== TGGT1_205510 Putative nucleolar protein 5, Toxoplasma gondii ==

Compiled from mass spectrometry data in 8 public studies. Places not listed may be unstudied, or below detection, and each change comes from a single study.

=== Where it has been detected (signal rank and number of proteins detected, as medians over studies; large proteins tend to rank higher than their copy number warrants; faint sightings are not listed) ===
• tachyzoites | #370 of 4400 (3 studies, 370 to 410)
• cultured cells | #340 of 2600 (1 study)

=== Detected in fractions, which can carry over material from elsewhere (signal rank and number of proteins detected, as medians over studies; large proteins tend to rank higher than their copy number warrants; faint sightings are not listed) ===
• tachyzoites, cytoskeleton | #130 of 980 (1 study)
• tachyzoites, secreted proteins | #160 of 610 (1 study)

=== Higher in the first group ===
• Toxoplasma gondii infection vs uninfected — cultured human cells — quantified only in infected (n=6)

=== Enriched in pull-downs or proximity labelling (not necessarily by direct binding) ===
• SDHB-HA pull-down vs QCR2-HA pull-down — anti-HA immunoprecipitations from Toxoplasma gondii tachyzoites — 2.2× (n=4)